## Homo sapiens PSG9, Pregnancy-specific beta-1-glycoprotein 9

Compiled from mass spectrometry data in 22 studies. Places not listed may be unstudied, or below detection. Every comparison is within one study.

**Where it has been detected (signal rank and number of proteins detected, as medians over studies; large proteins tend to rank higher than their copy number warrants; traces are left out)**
placenta; no. 260 of 1600 (3 studies, 120 to 260)
chorionic villi; no. 270 of 1100 (2 studies, 88 to 450)
chorionic villus; no. 240 of 680 (1 study)
amniotic fluid; no. 900 of 1700 (2 studies, 780 to 1000)
placental villi (Homo sapiens with Zika virus); no. 1300 of 3200 (1 study)
placental villi; no. 1500 of 3200 (1 study)
decidua; no. 1300 of 1900 (1 study)
placenta barrier model; no. 2500 of 7200 (1 study)
SNU-423 cells; no. 3600 of 6600 (1 study)
ovarian tumor; no. 4000 of 6400 (1 study)

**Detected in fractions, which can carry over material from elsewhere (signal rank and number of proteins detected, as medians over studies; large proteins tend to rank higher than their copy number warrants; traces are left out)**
placenta, culture medium; no. 43 of 360 (1 study)
SW480 cells, culture medium; no. 620 of 5100 (1 study)

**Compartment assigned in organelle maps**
nucleus (UniProt gives secreted); NCI-H1568 cells, NCI-H727 cells

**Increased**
albumin-depleted amniotic fluid from pregnant women | about 31-33 weeks vs about 20 weeks of gestation | 2.1-fold (n=7)
albumin-depleted amniotic fluid from pregnant women | about 31-33 weeks vs about 26 weeks of gestation | 1.6-fold (n=7)
blood plasma of women with a live birth after infertility | third trimester vs first trimester, unassisted conception | 5.5-fold (n=4)
secreted proteins in conditioned medium of cultured human cells | STM METTL3 inhibitor vs DMSO | 2.8-fold (n=4)
cultured human cells | STM METTL3 inhibitor vs DMSO | 1.5-fold (n=4)
human pancreatic ductal adenocarcinoma cells | sotorasib (3 days) vs DMSO | 1.8-fold (n=3)

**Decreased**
serum from mothers in a mother-infant cohort | 3 months postpartum vs third trimester of pregnancy | 99-fold (n=22)
human JMSU1 bladder cancer cells | erdafitinib-resistant vs parental | 3.3-fold (n=3)